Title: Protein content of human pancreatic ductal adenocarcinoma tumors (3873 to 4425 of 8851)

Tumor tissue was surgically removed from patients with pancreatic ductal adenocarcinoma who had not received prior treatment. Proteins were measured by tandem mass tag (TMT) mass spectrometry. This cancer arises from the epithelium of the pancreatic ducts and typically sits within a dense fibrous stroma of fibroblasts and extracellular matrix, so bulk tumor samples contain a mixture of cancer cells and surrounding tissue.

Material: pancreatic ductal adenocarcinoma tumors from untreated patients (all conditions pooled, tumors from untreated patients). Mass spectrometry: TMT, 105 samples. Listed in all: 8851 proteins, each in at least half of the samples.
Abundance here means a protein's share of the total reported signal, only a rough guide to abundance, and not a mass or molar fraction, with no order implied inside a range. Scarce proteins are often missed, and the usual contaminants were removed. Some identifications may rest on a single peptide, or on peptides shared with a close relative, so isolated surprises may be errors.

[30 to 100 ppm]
ATP-binding cassette sub-family C member 3 (ABCC3); BRISC complex subunit Abraxas 2 (ABRAXAS2); Arf-GAP with dual PH domain-containing protein 1 (ADAP1); ADP-dependent glucokinase (ADPGK); Actin filament-associated protein 1-like 2 (AFAP1L2); Protein ELYS (AHCTF1); Cytosolic 10-formyltetrahydrofolate dehydrogenase (ALDH1L1); Dolichyl-phosphate beta-glucosyltransferase (ALG5); Ankyrin repeat and LEM domain-containing protein 2 (ANKLE2); Ankyrin repeat domain-containing protein 13A (ANKRD13A); Ankyrin repeat domain-containing protein 17 (ANKRD17); Anoctamin-1 (ANO1); Aquaporin-8 (AQP8); Armadillo repeat-containing protein 8 (ARMC8); Arylsulfatase B (ARSB); Arf-GAP with SH3 domain, ANK repeat and PH domain-containing protein 2 (ASAP2); Transcription regulator protein BACH1 (BACH1); Biogenesis of lysosome-related organelles complex 1 subunit 4 (BLOC1S4); Bromodomain-containing protein 9 (BRD9); BSD domain-containing protein 1 (BSDC1); ADP-ribosyl cyclase/cyclic ADP-ribose hydrolase 2 (BST1).
UPF0696 protein C11orf68 (C11orf68); UPF0449 protein C19orf25 (C19orf25); Complement C1q tumor necrosis factor-related protein 3 (C1QTNF3); Calcium-binding and coiled-coil domain-containing protein 2 (CALCOCO2); 3-oxoacyl-[acyl-carrier-protein] reductase (CBR4); Girdin (CCDC88A); CD2 antigen cytoplasmic tail-binding protein 2 (CD2BP2); Leukocyte surface antigen CD53 (CD53); Pre-mRNA-processing factor 17 (CDC40); Threonylcarbamoyladenosine tRNA methylthiotransferase (CDKAL1); Cyclin-dependent kinase 4 inhibitor C (CDKN2C); Centromere protein C (CENPC); Centrosomal protein of 170 kDa protein B (CEP170B); Centrosomal protein of 41 kDa (CEP41); Methylosome subunit pICln (CLNS1A); Cytochrome c oxidase assembly factor 6 homolog (COA6); Collagen alpha-1(XVII) chain (COL17A1); Collagen alpha-1(XXVIII) chain (COL28A1); Collagen alpha-1(II) chain (COL2A1); COP9 signalosome complex subunit 7b (COPS7B); 2-methoxy-6-polyprenyl-1,4-benzoquinol methylase, mitochondrial (COQ5).
Carbamoyl-phosphate synthase [ammonia], mitochondrial (CPS1); Cysteine-rich secretory protein 3 (CRISP3); Cysteine-rich secretory protein LCCL domain-containing 2 (CRISPLD2); Crooked neck-like protein 1 (CRNKL1); CREB-regulated transcription coactivator 1 (CRTC1); Casein kinase I isoform delta (CSNK1D); Cystathionine gamma-lyase (CTH); C-X-C motif chemokine 14 (CXCL14); Cytochrome P450 2S1 (CYP2S1); Cysteine-rich and transmembrane domain-containing protein 1 (CYSTM1); Triacylglycerol hydrolase DDHD2 (DDHD2); 7-dehydrocholesterol reductase (DHCR7); Dehydrogenase/reductase SDR family member 11 (DHRS11); 2-oxoadipate dehydrogenase complex component E1 (DHTKD1); Pre-mRNA-splicing factor ATP-dependent RNA helicase PRP16 (DHX38); DnaJ homolog subfamily B member 4 (DNAJB4); DnaJ homolog subfamily C member 17 (DNAJC17); DnaJ homolog subfamily C member 2 (DNAJC2); Deoxynucleotidyltransferase terminal-interacting protein 1 (DNTTIP1); Nondiscriminating glutamyl-tRNA synthetase EARS2, mitochondrial (EARS2); EGF-like repeat and discoidin I-like domain-containing protein 3 (EDIL3).
Egl nine homolog 1 (EGLN1); EH domain-binding protein 1 (EHBP1); Eukaryotic translation initiation factor 2D (EIF2D); Zinc phosphodiesterase ELAC protein 2 (ELAC2); ELMO domain-containing protein 2 (ELMOD2); ENSG00000124228; ENSG00000275183; ENSG00000278845; Ectonucleoside triphosphate diphosphohydrolase 1 (ENTPD1); Receptor tyrosine-protein kinase erbB-2 (ERBB2); ERO1-like protein beta (ERO1B); Exonuclease 3'-5' domain-containing protein 2 (EXD2); Exosome complex component RRP43 (EXOSC8); Coagulation factor XIII B chain (F13B); Ficolin-1 (FCN1); L-fucose kinase (FCSK); Tyrosine-protein kinase Fer (FER); Acidic fibroblast growth factor intracellular-binding protein (FIBP); FERM domain-containing protein 8 (FRMD8); Secreted frizzled-related protein 3 (FRZB); FUN14 domain-containing protein 2 (FUNDC2).
UAP56-interacting factor (FYTTD1); GRB2-associated-binding protein 2 (GAB2); Galactocerebrosidase (GALC); N-acetylgalactosamine-6-sulfatase (GALNS); Guanylate-binding protein 4 (GBP4); Golgi to ER traffic protein 4 homolog (GET4); ADP-ribosylation factor-binding protein GGA2 (GGA2); GEM-interacting protein (GMIP); GMP reductase 1 (GMPR); Guanine nucleotide-binding protein G(o) subunit alpha (GNAO1); General transcription factor 3C polypeptide 5 (GTF3C5); Tyrosine-protein kinase HCK (HCK); E3 ubiquitin-protein ligase HECTD3 (HECTD3); Hephaestin (HEPH); BLOC-2 complex member HPS5 (HPS5); Heat shock 70 kDa protein 13 (HSPA13); Iron-sulfur cluster assembly factor IBA57, mitochondrial (IBA57); Alpha-L-iduronidase (IDUA); Interferon-induced helicase C domain-containing protein 1 (IFIH1); Immunoglobulin heavy variable 5-10-1 (IGHV5-10-1); Integrator complex subunit 1 (INTS1).
Integrator complex subunit 13 (INTS13); IQ motif and SEC7 domain-containing protein 2 (IQSEC2); Interferon regulatory factor 2-binding protein 1 (IRF2BP1); Interferon-stimulated gene 20 kDa protein (ISG20); Probable JmjC domain-containing histone demethylation protein 2C (JMJD1C); Kelch domain-containing protein 4 (KLHDC4); Protein KRI1 homolog (KRI1); EKC/KEOPS complex subunit LAGE3 (LAGE3); LanC-like protein 2 (LANCL2); Ribosomal biogenesis protein LAS1L (LAS1L); LIM and senescent cell antigen-like-containing domain protein 2 (LIMS2); Protein LSM14 homolog B (LSM14B); U6 snRNA-associated Sm-like protein LSm5 (LSM5); Tyrosine-protein kinase Lyn (LYN); Mitogen-activated protein kinase kinase kinase kinase 4 (MAP4K4); Methyl-CpG-binding domain protein 2 (MBD2); Mitochondrial calcium uniporter regulator 1 (MCUR1); Methyltransferase-like 26 (METTL26); Mitochondrial fission factor (MFF); Mitofusin-2 (MFN2); Microsomal glutathione S-transferase 2 (MGST2).
Melanophilin (MLPH); Corrinoid adenosyltransferase MMAB (MMAB); Multimerin-2 (MMRN2); MMS19 nucleotide excision repair protein homolog (MMS19); ATPase MORC2 (MORC2); MORC family CW-type zinc finger protein 3 (MORC3); Helicase MOV-10 (MOV10); U3 small nucleolar ribonucleoprotein protein MPP10 (MPHOSPH10); Mitochondrial inner membrane protein Mpv17 (MPV17); Large ribosomal subunit protein uL11m (MRPL11); Large ribosomal subunit protein mL38 (MRPL38); Large ribosomal subunit protein mL44 (MRPL44); Large ribosomal subunit protein mL62 (MRPL58); DNA mismatch repair protein Msh6 (MSH6); RNA-binding protein Musashi homolog 2 (MSI2); Methionine-R-sulfoxide reductase B3 (MSRB3); Phosphatidylinositol-3-phosphate phosphatase MTMR1 (MTMR1); Myotubularin-related protein 12 (MTMR12); Myotubularin-related protein 9 (MTMR9); Poly(A) RNA polymerase, mitochondrial (MTPAP); Metaxin-1 (MTX1).
Myelin expression factor 2 (MYEF2); N-alpha-acetyltransferase 35, NatC auxiliary subunit (NAA35); Nectin-2 (NECTIN2); Negative elongation factor A (NELFA); Neurolysin, mitochondrial (NLN); Nicotinamide/nicotinic acid mononucleotide adenylyltransferase 1 (NMNAT1); Nucleolar protein 14 (NOP14); N-acetylneuraminate lyase (NPL); 5'-nucleotidase domain-containing protein 3 (NT5DC3); Bis(5'-nucleosyl)-tetraphosphatase [asymmetrical] (NUDT2); Diphosphoinositol polyphosphate phosphohydrolase 1 (NUDT3); Nuclear pore complex protein Nup85 (NUP85); 2-oxoglutarate and iron-dependent oxygenase domain-containing protein 2 (OGFOD2); Olfactomedin-like protein 2B (OLFML2B); Oxysterol-binding protein-related protein 9 (OSBPL9); P2X purinoceptor 4 (P2RX4); Endoplasmic reticulum protein SC65 (P3H4); Poly(A) polymerase alpha (PAPOLA); Protocadherin-1 (PCDH1); Pericentriolar material 1 protein (PCM1); Neuroendocrine convertase 2 (PCSK2).
Phosducin-like protein 3 (PDCL3); cGMP-specific 3',5'-cyclic phosphodiesterase (PDE5A); 3-phosphoinositide-dependent protein kinase 1 (PDPK1); Inactive tyrosine-protein kinase PEAK1 (PEAK1); Proline-, glutamic acid- and leucine-rich protein 1 (PELP1); Peroxisomal biogenesis factor 19 (PEX19); Pleckstrin homology-like domain family B member 2 (PHLDB2); Phytanoyl-CoA dioxygenase domain-containing protein 1 (PHYHD1); 5-phosphohydroxy-L-lysine phospho-lyase (PHYKPL); Peptidyl-prolyl cis-trans isomerase NIMA-interacting 4 (PIN4); Pirin (PIR); Urokinase-type plasminogen activator (PLAU); Plasminogen receptor (KT) (PLGRKT); DNA polymerase beta (POLB); DNA-directed RNA polymerases I, II, and III subunit RPABC3 (POLR2H); DNA-directed RNA polymerase III subunit RPC2 (POLR3B); Nuclear inhibitor of protein phosphatase 1 (PPP1R8); Phosphoribosyltransferase domain-containing protein 1 (PRTFDC1); Proteasome assembly chaperone 1 (PSMG1); Receptor-type tyrosine-protein phosphatase eta (PTPRJ); Receptor-type tyrosine-protein phosphatase kappa (PTPRK).
Peptidyl-tRNA hydrolase 2, mitochondrial (PTRH2); 6-pyruvoyl tetrahydrobiopterin synthase (PTS); Pyrroline-5-carboxylate reductase 3 (PYCR3); Ras-related protein Rab-43 (RAB43); Ras-related protein Rap-1A (RAP1A); Ras GTPase-activating protein 2 (RASA2); RanBP-type and C3HC4-type zinc finger-containing protein 1 (RBCK1); RNA-binding protein 28 (RBM28); RNA-binding protein 47 (RBM47); Ras and Rab interactor 1 (RIN1); Non-secretory ribonuclease (RNASE2); E3 ubiquitin-protein ligase RNF181 (RNF181); E3 ubiquitin-protein ligase BRE1A (RNF20); E3 ubiquitin-protein ligase RNF25 (RNF25); Regulation of nuclear pre-mRNA domain-containing protein 1A (RPRD1A); Regulatory-associated protein of mTOR (RPTOR); Ras-related protein R-Ras2 (RRAS2); Sterile alpha motif domain-containing protein 9-like (SAMD9L); Protein SCO1 homolog, mitochondrial (SCO1); SEC14-like protein 2 (SEC14L2); Selenoprotein P (SELENOP).
Selenide, water dikinase 2 (SEPHS2); SH2 domain-containing protein 4A (SH2D4A); Sex hormone-binding globulin (SHBG); SHC-transforming protein 1 (SHC1); Signal-induced proliferation-associated protein 1 (SIPA1); Signal-induced proliferation-associated 1-like protein 1 (SIPA1L1); NAD-dependent protein deacetylase sirtuin-2 (SIRT2); Solute carrier family 12 member 7 (SLC12A7); Electrogenic aspartate/glutamate antiporter SLC25A12, mitochondrial (SLC25A12); SWI/SNF-related matrix-associated actin-dependent regulator of chromatin subfamily A member 4 (SMARCA4); SWI/SNF-related matrix-associated actin-dependent regulator of chromatin subfamily B member 1 (SMARCB1); SWI/SNF complex subunit SMARCC1 (SMARCC1); Serine/threonine-protein kinase SMG1 (SMG1); Survival of motor neuron-related-splicing factor 30 (SMNDC1); SPARC-related modular calcium-binding protein 2 (SMOC2); Serine palmitoyltransferase 2 (SPTLC2); Signal recognition particle 19 kDa protein (SRP19); RNA polymerase II subunit A C-terminal domain phosphatase SSU72 (SSU72); Stimulator of interferon genes protein (STING1); Syntaxin-18 (STX18); Sulfite oxidase, mitochondrial (SUOX).
SUZ RNA-binding domain-containing (SZRD1); TGF-beta-activated kinase 1 and MAP3K7-binding protein 1 (TAB1); Protein TANC2 (TANC2); TBC1 domain family member 17 (TBC1D17); TBC1 domain family member 2A (TBC1D2); TBC1 domain family member 22A (TBC1D22A); TBC1 domain family member 4 (TBC1D4); Transcription elongation factor A protein-like 4 (TCEAL4); Testis-expressed protein 10 (TEX10); Dimethyladenosine transferase 1, mitochondrial (TFB1M); Transforming growth factor-beta receptor-associated protein 1 (TGFBRAP1); THO complex subunit 1 (THOC1); THO complex subunit 5 (THOC5); Translation machinery-associated protein 16 (TMA16); Transmembrane protein 126A (TMEM126A); Trimethyllysine dioxygenase, mitochondrial (TMLHE); Tuberin (TSC2); Ubiquitin-conjugating enzyme E2 variant 2 (UBE2V2); Ubiquitin-protein ligase E3C (UBE3C); Ubiquitin-like protein 4A (UBL4A); Ufm1-specific protease 2 (UFSP2).
U3 small nucleolar RNA-associated protein 18 homolog (UTP18); Tryptophan--tRNA ligase, mitochondrial (WARS2); WD repeat-containing protein 46 (WDR46); Pre-mRNA-splicing regulator WTAP (WTAP); DNA repair protein XRCC1 (XRCC1); Zinc finger CCCH domain-containing protein 7B (ZC3H7B); Zinc finger CCCH-type antiviral protein 1-like (ZC3HAV1L); Zinc finger protein 330 (ZNF330); Zinc finger protein 512 (ZNF512).

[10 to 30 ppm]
Acetoacetyl-CoA synthetase (AACS); Lysophosphatidylserine lipase ABHD12 (ABHD12); Tyrosine-protein kinase ABL2 (ABL2); Acetyl-CoA carboxylase 1 (ACACA); ADAMTS-like protein 4 (ADAMTSL4); Adipose-secreted signaling protein (ADISSP); Protein argonaute-1 (AGO1); 1-acyl-sn-glycerol-3-phosphate acyltransferase gamma (AGPAT3); Alpha-hemoglobin-stabilizing protein (AHSP); A-kinase anchor protein 8-like (AKAP8L); RNA demethylase ALKBH5 (ALKBH5); Ankyrin repeat and SAM domain-containing protein 1A (ANKS1A); AP-1 complex subunit gamma-like 2 (AP1G2); AP-1 complex subunit sigma-1A (AP1S1).
DNA dC->dU-editing enzyme APOBEC-3G (APOBEC3G); MICOS complex subunit MIC27 (APOOL); Aprataxin (APTX); Serine/threonine-protein kinase A-Raf (ARAF); Cotranscriptional regulator ARB2A (ARB2A); Rho GTPase-activating protein 27 (ARHGAP27); Rho GTPase-activating protein 30 (ARHGAP30); ADP-ribosylation factor-like protein 8A (ARL8A); Armadillo repeat-containing X-linked protein 2 (ARMCX2); Armadillo repeat-containing X-linked protein 3 (ARMCX3); Armadillo-like helical domain-containing protein 3 (ARMH3); Activating signal cointegrator 1 complex subunit 1 (ASCC1); Activating signal cointegrator 1 complex subunit 2 (ASCC2); ATP synthase F(0) complex subunit g, mitochondrial (ATP5MG).
Probable phospholipid-transporting ATPase IIA (ATP9A); Lipid droplet-regulating VLDL assembly factor AUP1 (AUP1); Protein bicaudal C homolog 1 (BICC1); Protein bicaudal D homolog 2 (BICD2); Ribosome biogenesis protein BMS1 homolog (BMS1); Bcl-2-related ovarian killer protein (BOK); BLOC-1-related complex subunit 5 (BORCS5); TATA-binding protein-associated factor 172 (BTAF1); Protein C10 (C12orf57); Protein Njmu-R1 (C17orf75); Uncharacterized protein C6orf132 (C6orf132); Calpain-7 (CAPN7); Coiled-coil domain-containing protein 90B, mitochondrial (CCDC90B); CCN family member 1 (CCN1).
Cell division cycle protein 23 homolog (CDC23); CUB domain-containing protein 1 (CDCP1); Cyclin-dependent kinase inhibitor 1B (CDKN1B); Phosphatidate cytidylyltransferase 2 (CDS2); CCAAT/enhancer-binding protein beta (CEBPB); Centromere protein H (CENPH); Complement factor H-related protein 3 (CFHR3); Cingulin-like protein 1 (CGNL1); Protein CIP2A (CIP2A); ATP-dependent clpX-like chaperone, mitochondrial (CLPX); Citramalyl-CoA lyase, mitochondrial (CLYBL); Cytochrome c oxidase assembly factor 7 (COA7); COMM domain-containing protein 10 (COMMD10); COMM domain-containing protein 8 (COMMD8).
Catechol O-methyltransferase domain-containing protein 1 (COMTD1); Cleavage and polyadenylation specificity factor subunit 3 (CPSF3); Capping protein-inhibiting regulator of actin dynamics (CRACD); Protein cereblon (CRBN); Protein disulfide isomerase CRELD1 (CRELD1); Quinone oxidoreductase-like protein 1 (CRYZL1); Transcriptional repressor CTCF (CTCF); Chymotrypsinogen B2 (CTRB2); Chymotrypsin-like protease CTRL-1 (CTRL); Cathepsin K (CTSK); Cytochrome b-245 chaperone 1 (CYBC1); Small ribosomal subunit protein mS29 (DAP3); DDB1- and CUL4-associated factor 13 (DCAF13); DNA damage-binding protein 2 (DDB2).
Probable ATP-dependent RNA helicase DDX41 (DDX41); ATP-dependent RNA helicase DDX54 (DDX54); DENN domain-containing protein 10 (DENND10); Dehydrogenase/reductase SDR family member 7B (DHRS7B); ATP-dependent DNA/RNA helicase DHX36 (DHX36); Endoribonuclease Dicer (DICER1); Disks large homolog 3 (DLG3); Dedicator of cytokinesis protein 9 (DOCK9); Protein C-mannosyl-transferase DPY19L1 (DPY19L1); D-aminoacyl-tRNA deacylase 1 (DTD1); Epidermal growth factor receptor (EGFR); Eukaryotic translation initiation factor 5A-1 (EIF5A); ER membrane protein complex subunit 10 (EMC10); Mitochondrial enolase superfamily member 1 (ENOSF1).
ENSG00000112096; ENSG00000130723; Endoplasmic reticulum metallopeptidase 1 (ERMP1); Exosome complex component RRP4 (EXOSC2); FAS-associated death domain protein (FADD); Protein FAM3B (FAM3B); Tumor necrosis factor receptor superfamily member 6 (FAS); F-box only protein 2 (FBXO2); FYVE, RhoGEF and PH domain-containing protein 5 (FGD5); FLYWCH family member 2 (FLYWCH2); Formin-like protein 3 (FMNL3); Protein furry homolog-like (FRYL); Gamma-aminobutyric acid receptor-associated protein-like 2 (GABARAPL2); Polypeptide N-acetylgalactosaminyltransferase 5 (GALNT5).
Gigaxonin (GAN); Growth arrest-specific protein 7 (GAS7); Glycine cleavage system H protein, mitochondrial (GCSH); GTPase IMAP family member 8 (GIMAP8); PDZ domain-containing protein GIPC2 (GIPC2); Glutaredoxin-related protein 5, mitochondrial (GLRX5); Glutamate dehydrogenase 2, mitochondrial (GLUD2); Guanine nucleotide-binding protein G(q) subunit alpha (GNAQ); General transcription factor IIE subunit 1 (GTF2E1); Adenosine 5'-monophosphoramidase HINT3 (HINT3); Hematopoietic prostaglandin D synthase (HPGDS); Heat shock 70 kDa protein 12B (HSPA12B); Heat shock 70 kDa protein 14 (HSPA14); Putative hydroxypyruvate isomerase (HYI).
Immunoglobulin lambda variable 3-25 (IGLV3-25); Immunoglobulin lambda variable 5-45 (IGLV5-45); Inhibitor of nuclear factor kappa-B kinase subunit beta (IKBKB); Interferon regulatory factor 9 (IRF9); E3 ubiquitin-protein ligase Itchy homolog (ITCH); Integrin alpha-L (ITGAL); Influenza virus NS1A-binding protein (IVNS1ABP); Alpha-ketoglutarate dehydrogenase component 4 (KGD4); Uncharacterized protein KIAA1671 (KIAA1671); Kinesin-like protein KIF21A (KIF21A); Galectin-related protein (LGALSL); DNA ligase 1 (LIG1); Serine/threonine-protein kinase LMTK2 (LMTK2); E3 ubiquitin-protein ligase LRSAM1 (LRSAM1).
Leucine-rich repeat and WD repeat-containing protein 1 (LRWD1); Putative RNA-binding protein Luc7-like 2 (LUC7L2); Protein mab-21-like 4 (MAB21L4); Beta-mannosidase (MANBA); Mitogen-activated protein kinase kinase kinase 20 (MAP3K20); Protein max (MAX); Myc-associated zinc finger protein (MAZ); Methyl-CpG-binding domain protein 1 (MBD1); Malonyl-CoA-acyl carrier protein transacylase, mitochondrial (MCAT); Methylmalonyl-CoA epimerase, mitochondrial (MCEE); Mini-chromosome maintenance complex-binding protein (MCMBP); Mediator of RNA polymerase II transcription subunit 1 (MED1); Mediator of RNA polymerase II transcription subunit 15 (MED15); Mediator of RNA polymerase II transcription subunit 8 (MED8).
N(6)-adenosine-methyltransferase non-catalytic subunit METTL14 (METTL14); E3 ubiquitin-protein ligase makorin-2 (MKRN2); Methylmalonic aciduria type A protein, mitochondrial (MMAA); DBH-like monooxygenase protein 1 (MOXD1); M-phase phosphoprotein 8 (MPHOSPH8); Large ribosomal subunit protein mL48 (MRPL48); Large ribosomal subunit protein mL49 (MRPL49); Large ribosomal subunit protein mL50 (MRPL50); Small ribosomal subunit protein uS12m (MRPS12); Small ribosomal subunit protein bS1m (MRPS28); Small ribosomal subunit protein mS35 (MRPS35); Translation initiation factor IF-2, mitochondrial (MTIF2); Microtubule-associated tumor suppressor 1 (MTUS1); Unconventional myosin-Vb (MYO5B).
N-alpha-acetyltransferase 25, NatB auxiliary subunit (NAA25); N-acylethanolamine-hydrolyzing acid amidase (NAAA); Neurochondrin (NCDN); NADH dehydrogenase [ubiquinone] 1 beta subcomplex subunit 6 (NDUFB6); Protein NEDD1 (NEDD1); Negative elongation factor C/D (NELFCD); Nuclear factor of activated T-cells, cytoplasmic 2 (NFATC2); NF-kappa-B inhibitor beta (NFKBIB); Nuclear transcription factor Y subunit beta (NFYB); Nuclear transcription factor Y subunit gamma (NFYC); Nucleolar protein 11 (NOL11); Nostrin (NOSTRIN); Neurogenic locus notch homolog protein 2 (NOTCH2); Ribosome biogenesis protein NSA2 homolog (NSA2).
N-terminal Xaa-Pro-Lys N-methyltransferase 1 (NTMT1); Cytosolic Fe-S cluster assembly factor NUBP2 (NUBP2); Acyl-coenzyme A diphosphatase NUDT19 (NUDT19); Occludin (OCLN); Ubiquitin thioesterase otulin (OTULIN); 3-oxoacyl-[acyl-carrier-protein] synthase, mitochondrial (OXSM); Proteasomal ATPase-associated factor 1 (PAAF1); Polyadenylate-binding protein-interacting protein 2 (PAIP2); Polyadenylate-binding protein-interacting protein 2B (PAIP2B); p21-activated protein kinase-interacting protein 1 (PAK1IP1); Protein PAT1 homolog 1 (PATL1); mRNA (2'-O-methyladenosine-N(6)-)-methyltransferase (PCIF1); Pericentrin (PCNT); [Pyruvate dehydrogenase (acetyl-transferring)] kinase isozyme 3, mitochondrial (PDK3).
Chronophin (PDXP); PDZ domain-containing protein 11 (PDZD11); Na(+)/H(+) exchange regulatory cofactor NHE-RF3 (PDZK1); PRKCA-binding protein (PICK1); GPI-anchor transamidase component PIGT (PIGT); Phosphoinositide 3-kinase adapter protein 1 (PIK3AP1); Phosphatidylinositol 4-phosphate 3-kinase C2 domain-containing subunit alpha (PIK3C2A); Plakophilin-4 (PKP4); Cytosolic phospholipase A2 (PLA2G4A); Protein O-glucosyltransferase 2 (POGLUT2); Pogo transposable element with ZNF domain (POGZ); DNA-directed RNA polymerase I subunit RPA1 (POLR1A); DNA-directed RNA polymerase III subunit RPC1 (POLR3A); Proteasome maturation protein (POMP).
POTE ankyrin domain family member F (POTEF); Protein phosphatase 1 regulatory subunit 12B (PPP1R12B); Protein phosphatase 1 regulatory subunit 14A (PPP1R14A); Neurabin-1 (PPP1R9A); Serine/threonine-protein phosphatase 2A 56 kDa regulatory subunit alpha isoform (PPP2R5A); PML-RARA-regulated adapter molecule 1 (PRAM1); PSME3-interacting protein (PSME3IP1); Protein-tyrosine kinase 2-beta (PTK2B); Receptor-type tyrosine-protein phosphatase F (PTPRF); Pseudouridylate synthase 1 homolog (PUS1); Ras-related protein Rab-22A (RAB22A); Rab5 GDP/GTP exchange factor (RABGEF1); RalA-binding protein 1 (RALBP1); Ral GTPase-activating protein subunit beta (RALGAPB).
Ran-binding protein 9 (RANBP9); Rap1 GTPase-activating protein 2 (RAP1GAP2); Retinoblastoma-associated protein (RB1); E3 ubiquitin-protein ligase RBBP6 (RBBP6); RNA binding protein fox-1 homolog 2 (RBFOX2); RNA-binding protein 34 (RBM34); RNA-binding protein 42 (RBM42); Reticulophagy regulator 3 (RETREG3); Replication factor C subunit 4 (RFC4); Regulator of G-protein signaling 3 (RGS3); E3 ubiquitin-protein ligase RING1 (RING1); Receptor-interacting serine/threonine-protein kinase 2 (RIPK2); Rho family-interacting cell polarization regulator 1 (RIPOR1); Regulation of nuclear pre-mRNA domain-containing protein 2 (RPRD2).
Ras-responsive element-binding protein 1 (RREB1); Ribonucleoside-diphosphate reductase subunit M2 B (RRM2B); U3 small nucleolar RNA-interacting protein 2 (RRP9); Ribosome biogenesis regulatory protein homolog (RRS1); Protein RUFY3 (RUFY3); SAM and SH3 domain-containing protein 3 (SASH3); Syndecan-4 (SDC4); Selenide, water dikinase 1 (SEPHS1); O-phosphoseryl-tRNA(Sec) selenium transferase (SEPSECS); Sideroflexin-2 (SFXN2); Delta-sarcoglycan (SGCD); Monocarboxylate transporter 4 (SLC16A3); Long-chain fatty acid transport protein 4 (SLC27A4); SWI/SNF-related matrix-associated actin-dependent regulator of chromatin subfamily D member 2 (SMARCD2).
Sushi, nidogen and EGF-like domain-containing protein 1 (SNED1); Son of sevenless homolog 1 (SOS1); Spermatogenesis-associated serine-rich protein 2 (SPATS2); Maspardin (SPG21); Kunitz-type protease inhibitor 2 (SPINT2); Osteopontin (SPP1); Splicing regulatory glutamine/lysine-rich protein 1 (SREK1); Starch-binding domain-containing protein 1 (STBD1); Serine/threonine-protein kinase 25 (STK25); Striatin-4 (STRN4); Syntaxin-binding protein 6 (STXBP6); Sushi, von Willebrand factor type A, EGF and pentraxin domain-containing protein 1 (SVEP1); Synaptotagmin-like protein 2 (SYTL2); TRAF family member-associated NF-kappa-B activator (TANK).
Threonine--tRNA ligase, mitochondrial (TARS2); Tudor domain-containing protein 3 (TDRD3); Tectonin beta-propeller repeat-containing protein 1 (TECPR1); Telomeric repeat-binding factor 2-interacting protein 1 (TERF2IP); Trefoil factor 1 (TFF1); Transforming growth factor beta-1 proprotein (TGFB1); Calcium load-activated calcium channel (TMCO1); Transmembrane protein 205 (TMEM205); Tropomodulin-2 (TMOD2); Protein O-mannosyl-transferase TMTC3 (TMTC3); Thioredoxin-related transmembrane protein 2 (TMX2); TRAF2 and NCK-interacting protein kinase (TNIK); Mitochondrial import receptor subunit TOM40 homolog (TOMM40); TNF receptor-associated factor 2 (TRAF2).
Trafficking protein particle complex subunit 4 (TRAPPC4); Tripartite motif-containing protein 26 (TRIM26); Multifunctional methyltransferase subunit TRM112-like protein (TRMT112); tRNA (adenine(58)-N(1))-methyltransferase non-catalytic subunit TRM6 (TRMT6); Gamma-tubulin complex component 3 (TUBGCP3); Terminal uridylyltransferase 4 (TUT4); Ubiquitin-associated protein 1 (UBAP1); Regulator of nonsense transcripts 2 (UPF2); Regulator of nonsense transcripts 3B (UPF3B); Unconventional prefoldin RPB5 interactor 1 (URI1); Ubiquitin carboxyl-terminal hydrolase 16 (USP16); Ubiquitin carboxyl-terminal hydrolase 4 (USP4); Vasorin (VASN); Vascular cell adhesion protein 1 (VCAM1).
Vitamin K epoxide reductase complex subunit 1-like protein 1 (VKORC1L1); Vacuolar protein sorting-associated protein 37A (VPS37A); Vesicle transport through interaction with t-SNAREs homolog 1A (VTI1A); WASH complex subunit 3 (WASHC3); WD repeat and HMG-box DNA-binding protein 1 (WDHD1); WD repeat domain phosphoinositide-interacting protein 3 (WDR45B); WD repeat-containing protein 81 (WDR81); ATPase WRNIP1 (WRNIP1); Zinc finger CCHC domain-containing protein 8 (ZCCHC8); AN1-type zinc finger protein 1 (ZFAND1); Zinc finger protein 48 (ZNF48); NFX1-type zinc finger-containing protein 1 (ZNFX1).